# Rattus norvegicus Bicd2, BICD cargo adaptor 2

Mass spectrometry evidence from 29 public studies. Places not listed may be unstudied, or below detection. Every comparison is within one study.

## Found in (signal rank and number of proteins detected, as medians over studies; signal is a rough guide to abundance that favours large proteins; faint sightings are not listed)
  Sertoli cells: #870 of 4400 (1 study)
  primitive heart tube: #1400 of 7100 (1 study)
  spermatids: #1100 of 4200 (1 study)
  spermatocytes: #1200 of 4300 (1 study)
  right atrium: #1600 of 5700 (1 study)
  left atrium: #1600 of 5600 (1 study)
  left ventricle: #1800 of 5400 (1 study)
  cardiac fibroblasts: #1300 of 2800 (1 study)
  right ventricle: #1800 of 5300 (1 study)
  R28 cells: #1700 of 4200 (1 study)
  cardiomyocytes: #1600 of 4000 (3 studies, 1300 to 1700)
  spinal cord: #2100 of 6900 (2 studies, 490 to 3800)
  lung: #2400 of 7600 (2 studies, 2000 to 2700)
  heart primordium: #2400 of 7200 (1 study)
  heart left ventricle: #1600 of 3000 (2 studies, 1300 to 1900)
  NR8383 cells: #2500 of 6000 (1 study)
  heart: #2600 of 6400 (3 studies, 1100 to 2900)
  astrocytes: #2100 of 3700 (1 study)
  bone marrow mesenchymal stromal cells: #3000 of 7300 (1 study)
  glomerulus: #3000 of 6200 (1 study)
  PC12 cells: #2400 of 3900 (1 study)
  neurointermediate lobe of pituitary: #3500 of 7000 (1 study)
  cultured neuronal cells: #3900 of 6300 (1 study)
  INS-1E cells: #6700 of 10000 (1 study)

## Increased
  angiotumoroid (tumor cells plus microvascular fragments) vs microvascular fragment spheroid — angiotumoroids of primary rat breast tumor cells co-cultured with adipose-derived microvascular fragments in low-attachment culture vs spheroids of rat adipose-derived microvascular fragments grown in low-attachment culture — 2x (n=4)
  Staufen2 knockdown vs control shRNA — cultured cortical neurons of rat — 1.6x (n=4)
  1 day of differentiation vs undifferentiated myoblasts — membrane-enriched fraction of rat L6 myoblast cell line differentiated into myotubes — 1.5x (n=3)
  3 days of differentiation vs undifferentiated myoblasts — membrane-enriched fraction of rat L6 myoblast cell line differentiated into myotubes — 1.8x (n=3)
  7-day myotubes vs undifferentiated myoblasts — membrane-enriched fraction of rat L6 myoblast cell line differentiated into myotubes — 2.2x (n=3)

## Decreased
  thapsigargin 200 nM (16 h) vs untreated — rat INS-1E insulinoma cells — 2x (n=2)
  thapsigargin 200 nM (24 h) vs untreated — rat INS-1E insulinoma cells — 2.1x (n=2)

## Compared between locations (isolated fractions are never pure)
  tubules vs glomeruli, after ex vivo perifusion — Rattus norvegicus — 6.8x lower (n=3)
  lung vs kidney — Rattus norvegicus — 2.2x higher (n=4)

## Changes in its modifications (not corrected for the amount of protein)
  S411 phosphorylation (Q712J3): hyperosmotic stress vs untreated — differentiated rat L6 myotubes — 1.9x lower (n=3)
  S602 phosphorylation (Q712J3): hyperosmotic stress vs untreated — differentiated rat L6 myotubes — 1.6x higher (n=3)
  S606 phosphorylation (Q712J3): aripiprazole vs untreated — differentiated rat L6 myotubes — quantified only in aripiprazole (n=4)
  S608 phosphorylation (Q712J3): aripiprazole vs untreated — differentiated rat L6 myotubes — quantified only in aripiprazole (n=4)